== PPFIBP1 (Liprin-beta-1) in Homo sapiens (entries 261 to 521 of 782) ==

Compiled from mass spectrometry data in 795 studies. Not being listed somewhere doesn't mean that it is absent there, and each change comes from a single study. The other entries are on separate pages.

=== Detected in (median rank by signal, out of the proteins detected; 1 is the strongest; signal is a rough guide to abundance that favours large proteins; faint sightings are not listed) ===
- gingival fibroblasts (Homo sapiens with Human alphaherpesvirus 1) | rank 2100 of 5200 (1 study)
- Caco-2 cells (Homo sapiens with Severe acute respiratory syndrome coronavirus 2) | rank 2100 of 5100 (4 studies, 1200 to 2900)
- SNU-387 cells | rank 2300 of 6300 (2 studies, 2300 to 2400)
- BT-474 cells | rank 2200 of 5600 (3 studies, 1300 to 4500)
- HBEC3-KT cells | rank 2000 of 4600 (1 study)
- embryonic stem cells | rank 2700 of 8000 (4 studies, 1600 to 3900)
- LM3 cells | rank 2200 of 5300 (1 study)
- LP-1 cells | rank 2700 of 8100 (1 study)
- WI-38 cells | rank 1500 of 2500 (1 study)
- JSQ-3 cells | rank 1700 of 3300 (1 study)
- skeletal muscle myotubes | rank 1800 of 3400 (2 studies, 1300 to 2200)
- PNT1A cells | rank 2200 of 5300 (1 study)
- A549 cells (Homo sapiens with Severe acute respiratory syndrome coronavirus 2) | rank 2300 of 6000 (2 studies, 2200 to 2500)
- breast | rank 2400 of 6600 (2 studies, 2400 to 2500)
- H1299 cells | rank 2600 of 7300 (3 studies, 2200 to 2600)
- blood outgrowth endothelial cells | rank 2800 of 8300 (1 study)
- ES-2 cells | rank 2100 of 4800 (1 study)
- T24 cells | rank 2700 of 7700 (2 studies, 2300 to 3100)
- PANC-1 and stellate cell co-culture | rank 1400 of 2000 (1 study)
- right atrium | rank 2200 of 5200 (2 studies, 1800 to 2700)
- kidney cortex | rank 2100 of 4600 (2 studies, 2000 to 2200)
- A549 cells (Homo sapiens with Human adenovirus C serotype 5) | rank 2300 of 5600 (1 study)
- colon cancer cells | rank 2400 of 6100 (1 study)
- cytotrophoblast progenitor cells | rank 1700 of 2900 (1 study)
- A431 cells | rank 2800 of 7900 (3 studies, 2600 to 4000)
- skeletal muscle | rank 2200 of 5100 (1 study)
- MDA-MB-468 cells | rank 2400 of 6200 (4 studies, 2100 to 2700)
- dental pulp stem cells | rank 2100 of 4400 (1 study)
- thyroid gland | rank 2000 of 4100 (2 studies, 1700 to 2300)
- HPNE cells | rank 2200 of 4900 (1 study)
- myocardium | rank 2400 of 6000 (1 study)
- MCF10A cells | rank 2700 of 7200 (5 studies, 1800 to 3400)
- LNCaP AI cells | rank 2600 of 6700 (1 study)
- SCC-25 cells | rank 1800 of 3300 (1 study)
- thoracic aorta | rank 2600 of 6800 (1 study)
- prostate cancer cells | rank 2900 of 8400 (2 studies, 1800 to 4000)
- HMEC-1 cells | rank 1800 of 3300 (1 study)
- MCF7 cells | rank 2600 of 6500 (12 studies, middle half 2200 to 2900)
- Panc 10.05 cells | rank 2400 of 5500 (1 study)
- induced hepatocytes | rank 2400 of 5900 (1 study)
- tumor pericytes | rank 2400 of 5600 (1 study)
- olfactory neuroepithelial cells | rank 1700 of 2900 (1 study)
- PEO1 cells | rank 2600 of 6300 (1 study)
- A549 cells (Homo sapiens with Influenza A virus) | rank 2700 of 7100 (4 studies, 2100 to 3300)
- nasal mucosa | rank 2000 of 4000 (1 study)
- occipital cortex | rank 2000 of 3800 (1 study)
- skin | rank 2200 of 4700 (5 studies, 610 to 2800)
- MCF7 and T47D cells | rank 2800 of 7400 (1 study)
- adrenal gland | rank 2700 of 6900 (2 studies, 2100 to 3400)
- Ewing sarcoma xenograft tumors (Homo sapiens with Mus musculus) | rank 2500 of 5600 (1 study)
- OE33 cells | rank 2200 of 4600 (2 studies, 1500 to 2900)
- HT-29 cells | rank 3000 of 8300 (4 studies, 1600 to 5200)
- subcutaneous adipose tissue | rank 2300 of 4800 (2 studies, 1500 to 3100)
- NCI-H292 cells | rank 2600 of 6000 (1 study)
- NCI-H2030 cells | rank 2500 of 5600 (2 studies, 2400 to 2600)
- SW48 cells | rank 1900 of 3400 (1 study)
- U937 cells | rank 2800 of 6800 (2 studies, 1800 to 3700)
- gastric cancer cell lines | rank 2900 of 7500 (1 study)
- Huh7 cells | rank 2900 of 7500 (8 studies, middle half 1900 to 3200)
- SK-BR-3 cells | rank 2500 of 5700 (2 studies, 2400 to 2700)
- SK-N-SH cells (Homo sapiens with West Nile virus) | rank 1900 of 3200 (1 study)
- Ishikawa cells | rank 2500 of 5400 (2 studies, 2100 to 2900)
- SK-N-SH cells (Homo sapiens with Japanese encephalitis virus) | rank 1900 of 3200 (1 study)
- iPSC-derived astrocytes (Homo sapiens with JC polyomavirus) | rank 3000 of 7600 (1 study)
- Huh7 cells (Homo sapiens with Severe acute respiratory syndrome coronavirus 2) | rank 3000 of 7600 (1 study)
- SCC61 cells | rank 2000 of 3300 (1 study)
- hepatocytes | rank 2500 of 5100 (3 studies, 2100 to 2700)
- H4 cells | rank 2500 of 5100 (1 study)
- colorectal tumor | rank 3100 of 8000 (2 studies, 1700 to 4500)
- kidney | rank 2200 of 4200 (4 studies, 1600 to 2300)
- HSMM-C3 cells | rank 2200 of 4100 (1 study)
- Calu-3 cells (Homo sapiens with Severe acute respiratory syndrome coronavirus 2) | rank 3000 of 7400 (3 studies, 1400 to 4900)
- OVCAR-8 cells | rank 2800 of 6300 (2 studies, 1500 to 4000)
- A549 cells (Homo sapiens with Influenza B virus) | rank 2500 of 5300 (1 study)
- stem cell-derived cardiomyocyte aggregates | rank 2200 of 4000 (1 study)
- TEX cells | rank 2900 of 6800 (1 study)
- pancreatic duct-like organoids | rank 2500 of 5200 (2 studies, 2400 to 2600)
- OCI-AML3 cells | rank 2400 of 4500 (2 studies, 1400 to 3300)
- SGBS preadipocytes | rank 1800 of 2600 (1 study)
- low-grade serous ovarian cancer cells | rank 2100 of 3400 (1 study)
- SNU-423 cells | rank 2900 of 6600 (1 study)
- colorectal adenoma | rank 2800 of 6300 (2 studies, 1400 to 4200)
- Capan-2 cells | rank 2500 of 4900 (1 study)
- blood platelets | rank 2300 of 4100 (1 study)
- retinal pigment epithelium | rank 3000 of 7100 (1 study)
- HK-2 cells | rank 2400 of 4600 (2 studies, 1900 to 3000)
- SK-N-SH cells | rank 2100 of 3300 (1 study)
- neural progenitor cells | rank 3100 of 7500 (2 studies, 2800 to 3500)
- SK-MEL-147 cells | rank 3200 of 8000 (1 study)
- CaOV3 cells | rank 2600 of 5000 (1 study)
- Panc-1 cells | rank 2900 of 6600 (5 studies, 1300 to 3500)
- heart | rank 2400 of 4400 (2 studies, 1900 to 2900)
- left atrium | rank 2700 of 5300 (1 study)
- urothelial tumor cells | rank 2200 of 3700 (1 study)
- kidney organoids | rank 2400 of 4200 (1 study)
- SiHa cells (Homo sapiens with Human papillomavirus type 16) | rank 2300 of 3900 (1 study)
- testis | rank 2800 of 5700 (1 study)
- SK-N-BE(2)-C cells | rank 2500 of 4700 (1 study)
- pancreatic stroma | rank 2700 of 5300 (1 study)
- HepG2 cells | rank 3200 of 7400 (14 studies, middle half 2600 to 3900)
- 293T cells | rank 3200 of 7600 (1 study)
- 22Rv1 cells | rank 2700 of 5200 (3 studies, 1700 to 3900)
- SK-MEL-239 cells | rank 2600 of 4700 (1 study)
- bile duct | rank 2500 of 4600 (1 study)
- lung tumor | rank 3000 of 6600 (3 studies, 2100 to 3300)
- carotid atherosclerotic plaque | rank 2500 of 4400 (1 study)
- OMM2.5 cells | rank 2200 of 3400 (1 study)
- iPSC-derived midbrain dopaminergic neurons | rank 3100 of 6800 (2 studies, 3000 to 3300)
- 293T cells (Homo sapiens with Severe acute respiratory syndrome coronavirus 2) | rank 3300 of 7600 (1 study)
- CD34+ hematopoietic stem/progenitor cells | rank 3200 of 7000 (1 study)
- pancreas | rank 3000 of 6400 (2 studies, 2500 to 3600)
- neuroblastoma cells | rank 2400 of 3800 (1 study)
- RH36 cells | rank 2500 of 4300 (1 study)
- interventricular septum | rank 2800 of 5400 (1 study)
- glioblastoma stem cells | rank 2200 of 3400 (1 study)
- HFF cells infected with parasites (Toxoplasma gondii with Homo sapiens) | rank 2400 of 4000 (1 study)
- KCNR cells | rank 3600 of 8700 (1 study)
- frontal cortex | rank 2300 of 3700 (1 study)
- THP-1 cells | rank 3000 of 6000 (6 studies, 1000 to 4200)
- breast tumor | rank 2500 of 4000 (4 studies, 1900 to 3300)
- Flp-In T-REx 293 cells | rank 3500 of 8300 (1 study)
- A549-ACE2 cells (Homo sapiens with Severe acute respiratory syndrome coronavirus 2) | rank 3000 of 6000 (2 studies, 2200 to 3800)
- HEK293 cells | rank 3300 of 7300 (18 studies, middle half 2900 to 4600)
- IMR-90 cells | rank 3400 of 7500 (1 study)
- A549-ACE2 cells | rank 3000 of 6000 (2 studies, 2200 to 3800)
- HK-2 cells (Homo sapiens with Severe acute respiratory syndrome coronavirus 2) | rank 2600 of 4300 (1 study)
- OECM-1 cells | rank 3200 of 6700 (1 study)
- iPSC-derived neuronal cells | rank 3500 of 7600 (1 study)
- pancreatic stellate cells | rank 2600 of 4200 (1 study)
- aortic valve | rank 2500 of 3800 (1 study)
- SK-N-BE(2) cells | rank 3000 of 5600 (1 study)
- urothelial tumoroids | rank 2500 of 3800 (1 study)
- HEL92.1.7 cells | rank 3100 of 5800 (1 study)
- UM-UC-3 cells | rank 2900 of 5200 (1 study)
- limbal epithelial stem cells | rank 2600 of 4100 (1 study)
- BLM cells | rank 3600 of 7700 (1 study)
- skin organoid epidermis | rank 3400 of 7100 (1 study)
- iPSC-derived neural cells | rank 3700 of 8300 (1 study)
- pancreatic cancer cells | rank 3400 of 7000 (2 studies, 2200 to 4600)
- LNCaP cells | rank 3300 of 6400 (4 studies, 2200 to 4400)
- HEK293T cells | rank 3500 of 7200 (17 studies, middle half 2900 to 3900)
- OV81.2 cells | rank 3500 of 7200 (1 study)
- A1847 cells | rank 2800 of 4400 (1 study)
- MM.1S cells | rank 3800 of 8300 (1 study)
- Flp-In 293 cells | rank 3700 of 7700 (1 study)
- induced pluripotent stem cells | rank 3700 of 7800 (11 studies, middle half 2400 to 4300)
- K562 cells | rank 3800 of 7900 (6 studies, 2800 to 5400)
- A2780 cells | rank 3600 of 7300 (3 studies, 3000 to 4600)
- SH-SY5Y cells | rank 3800 of 8000 (10 studies, middle half 2500 to 4300)
- exocrine pancreas parenchyma | rank 3300 of 5900 (1 study)
- granulosa cells | rank 3100 of 5200 (2 studies, 3000 to 3100)
- liver | rank 3100 of 5100 (9 studies, middle half 2700 to 3200)
- HAP1 cells | rank 3700 of 7100 (7 studies, 2700 to 5200)
- T-ALL cells | rank 3800 of 7500 (1 study)
- SK-N-BE(2) cells (Homo sapiens with Human alphaherpesvirus 3) | rank 3300 of 5600 (1 study)
- stem cell-derived cerebral organoids | rank 3300 of 5600 (1 study)
- MIA PaCa-2 cells | rank 3600 of 6500 (6 studies, 1700 to 4800)
- NCI-H1975 cells | rank 3900 of 7900 (1 study)
- iPSC-derived cardioids | rank 3000 of 4600 (1 study)
- GP2d cells | rank 3600 of 6700 (1 study)
- craniopharyngioma | rank 3200 of 5300 (1 study)
- KM12SM cells | rank 3700 of 6700 (1 study)
- SET-2 cells | rank 3500 of 5900 (1 study)
- MEG-01 cells | rank 3800 of 7300 (2 studies, 2900 to 4800)
- skin tumor | rank 3600 of 6500 (1 study)
- Calu-3 cells | rank 3900 of 7400 (2 studies, 2900 to 4900)
- blastocyst | rank 3400 of 5800 (1 study)
- Jurkat cells | rank 4000 of 7700 (5 studies, 2300 to 5000)
- HUVEC-CS cells | rank 3500 of 5900 (1 study)
- KM12 cells | rank 3800 of 6700 (1 study)
- cerebral organoids | rank 4000 of 7500 (3 studies, 3800 to 4600)
- D283 Med cells | rank 4500 of 9600 (1 study)
- DU145 cells | rank 3600 of 6200 (2 studies, 3100 to 4100)
- prefrontal cortex | rank 4300 of 8500 (1 study)
- QBI-293 cells | rank 3900 of 7000 (1 study)
- UT-7 cells | rank 3600 of 5900 (1 study)
- urinary bladder | rank 3200 of 4600 (1 study)
- iPSC-derived dopaminergic neurons | rank 4400 of 8800 (1 study)
- trophectoderm-like cells | rank 4400 of 8600 (1 study)
- pancreatic islets | rank 3200 of 4700 (1 study)
- OPM-2 cells | rank 4300 of 8100 (1 study)
- pluripotent stem cells | rank 3600 of 5600 (1 study)
- prostate cancer organoids | rank 4000 of 7100 (1 study)
- BE(2)-C cells | rank 4100 of 7400 (1 study)
- SW1463 cells | rank 4500 of 8600 (1 study)
- primary hepatocytes | rank 3500 of 5400 (2 studies, 3300 to 3800)
- U1 cells (Homo sapiens with Human immunodeficiency virus 1) | rank 3900 of 6400 (1 study)
- KM12C cells | rank 4000 of 6800 (1 study)
- SEM cells | rank 4400 of 8100 (1 study)
- H441 cells | rank 4400 of 7700 (2 studies, 4300 to 4400)
- A549-ACE2 cells (Homo sapiens with Severe acute respiratory syndrome-related coronavirus) | rank 3800 of 5700 (1 study)
- Mast97 cells | rank 4700 of 8700 (1 study)
- Ramos cells | rank 4100 of 6800 (1 study)
- exocrine pancreas | rank 3800 of 5800 (2 studies, 3400 to 4300)
- Mono-Mac-6 cells | rank 3900 of 6000 (1 study)
- OV231 cells | rank 4400 of 7200 (1 study)
- medulloblastoma | rank 4600 of 7700 (2 studies, 4000 to 5100)
- T-REx-293 cells | rank 4900 of 8900 (1 study)
- AML cells | rank 4100 of 6000 (3 studies, 2400 to 4400)
- mobilized peripheral blood CD34+ cells | rank 4800 of 8300 (1 study)
- iPSC-derived macrophages | rank 5100 of 9100 (1 study)
- enteroids | rank 4300 of 6300 (1 study)
- HEK293 Flp-In cells | rank 4900 of 8400 (1 study)
- lymphoma cell lines | rank 5200 of 9100 (1 study)
- induced neurons | rank 4800 of 7600 (3 studies, 4200 to 5300)
- mammary xenograft tumor (Homo sapiens with Mus musculus) | rank 5100 of 8100 (1 study)
- medulloblastoma tumor | rank 5200 of 8300 (1 study)
- VCaP cells | rank 4900 of 7100 (1 study)
- MAST109 cells | rank 5500 of 8700 (1 study)
- leukemic stem/progenitor cells | rank 5300 of 7800 (1 study)
- colon organoids | rank 5200 of 7400 (1 study)
- JJN-3 cells | rank 5600 of 8400 (1 study)
- Merkel cell carcinoma xenograft tumor (Homo sapiens with Mus musculus) | rank 6300 of 11000 (1 study)
- TT cells | rank 5600 of 8100 (1 study)

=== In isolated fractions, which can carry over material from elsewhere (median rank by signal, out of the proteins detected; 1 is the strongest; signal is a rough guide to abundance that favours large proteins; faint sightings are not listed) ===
- fibroblasts, organelles (Homo sapiens with Murine respirovirus) | rank 310 of 6700 (1 study)
- keratinocytes, integrin adhesion complexes | rank 150 of 1500 (1 study)
- fibroblasts, organelles | rank 350 of 6700 (1 study)
- cerebral cortex, microvessels | rank 400 of 6100 (1 study)
- fibroblasts, nucleus | rank 420 of 6600 (1 study)
- fibroblasts, nucleus (Homo sapiens with Murine respirovirus) | rank 450 of 6600 (1 study)
- trophectoderm stem cells, extracellular vesicles | rank 270 of 2300 (1 study)
- SW480 cells, extracellular vesicles | rank 230 of 1600 (2 studies, 190 to 280)
- fibroblasts, cytosol | rank 600 of 6100 (1 study)
- fibroblasts, cytosol (Homo sapiens with Murine respirovirus) | rank 630 of 5900 (1 study)
- engineered vascular tissue, ECM-enriched extract (guanidine) | rank 1200 of 7800 (1 study)
- engineered vascular tissue, soluble extract | rank 1300 of 8100 (1 study)
- iPSC-derived astrocytes, extracellular vesicles | rank 870 of 3600 (1 study)
- brain white matter, myelin | rank 980 of 4600 (1 study)
- iPSC-derived cardiac fibroblast matrix, decellularized extracellular matrix | rank 1200 of 5700 (1 study)
- PC-3 cells, membranes | rank 1100 of 4600 (1 study)
- iPSC-derived astrocytes, extracellular vesicles (Homo sapiens with JC polyomavirus) | rank 1000 of 3600 (1 study)
- LAPC-4 cells, extracellular vesicles | rank 1300 of 5600 (1 study)
- glioblastoma cells, mitochondria-associated membranes | rank 1600 of 7500 (1 study)
- A549 cells, early endosomes (Homo sapiens with Influenza A virus) | rank 1800 of 7400 (1 study)

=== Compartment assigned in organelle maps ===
- plasma membrane (UniProt gives cytoplasm and cell cortex) | HFFF2 cells, HEK293 cells, THP-1 cells
- nucleus (UniProt gives cytoplasm and cell cortex) | U2OS cells, CFBE41o- cells
- cytosol | NCI-H2009 cells, iPSC-CMs
- cytosol, including cytoskeleton | HCC827 cells

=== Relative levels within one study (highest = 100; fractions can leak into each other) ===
- soft tissue cancer cell lines 100, skin cancer cell lines 95, thyroid cancer cells 94, biliary tract cancer cell lines 90, down to haematopoietic and lymphoid cancer cell lines 22
- hCMEC/D3 cells plasma membrane 100, hCMEC/D3 cells crude membranes 64, HBMEC/ciB cells plasma membrane 44, HBMEC/ciB cells crude membranes 32
- BT-549 cells 100, HCC1937 cells 74, HCC1187 cells 67, HCC70 cells 66, down to HCC1954 cells 43
- CAL-51 cells 100, HCC38 cells 93, HCC1143 cells 76, HCC1419 cells 69, down to MCF7 cells 50
- BT-549 cells 100, HCC1937 cells 56, MDA-MB-231 cells 45, SUM185PE cells 45, down to HCC1599 cells 31
- liver sinusoidal endothelial cells 100, hepatic stellate cells 45, hepatocytes 11, Kupffer cells 2
- foreskin fibroblasts 100, embryoid bodies 61, induced pluripotent stem cells 42
- RKO cells 100, HT-29 cells 43, induced pluripotent stem cells 42
- foreskin fibroblasts 100, embryoid bodies 42, embryonic stem cells 40
- foreskin fibroblasts 100, embryoid bodies 87, embryonic stem cells 41
- RS4;11 cells 100, HEL92.1.7 cells 49, OCI-AML3 cells 46, SET-2 cells 39, down to HL-60 cells 5
- SK-MEL-1 cells 100, G-361 cells 96, A375 cells 80, RPMI-7951 cells 73, down to SK-MEL-3 cells 41
- Kasumi-10 cells 100, SUP-B15 cells 94, TMD5 cells 89, SEM cells 83, down to MOLT-14 cells 8
- KYSE-270 cells 100, SU.86.86 cells 53, TT cells 4, COR-L24 cells 4
- HUVEC 100, iPSC-derived endothelial cells 82, induced pluripotent stem cells 13
- fractions of trophectoderm stem cells: extracellular vesicles 100, whole 7, nanovesicles 6
- SK-N-AS cells 100, CAL-33 cells 74, HEK293T cells 21, Jurkat cells 17
- stromal vascular fraction 100, white adipose tissue 64, adipocytes 21
- HCT116 cells 100, RPE1 cells 81, U2OS cells 61, HEK293T cells 27
- SNU-387 cells 100, SNU-182 cells 58, Hep3B cells 39, PH5CH hepatocytes 34, down to HuH-1 cells 18
- SK-MEL-2 cells 100, LPS141 cells 97, SK-MEL-147 cells 67, BLM cells 52, down to K562 cells 5
- cancer-associated fibroblasts culture medium 100, colorectal cancer cell lines culture medium 63, lung cancer cell lines culture medium 57, pancreatic cancer cell lines culture medium 56
- AsPC-1 cells 100, PANC-1 cells 60, SW1990 cells 59, MIA PaCa-2 cells 42, down to HPAC cells 14